ACE, Angiotensin-converting enzyme, Oryctolagus cuniculus

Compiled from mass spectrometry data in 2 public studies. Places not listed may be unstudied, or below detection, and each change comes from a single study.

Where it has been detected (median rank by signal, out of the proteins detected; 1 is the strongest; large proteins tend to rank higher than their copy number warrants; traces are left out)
  seminal plasma; #31 of 460 (1 study)
  heart left ventricle; #2800 of 4300 (1 study)

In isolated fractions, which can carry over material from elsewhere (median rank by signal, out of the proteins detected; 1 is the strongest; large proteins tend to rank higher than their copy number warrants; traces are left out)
  sperm, membranes; #170 of 680 (1 study)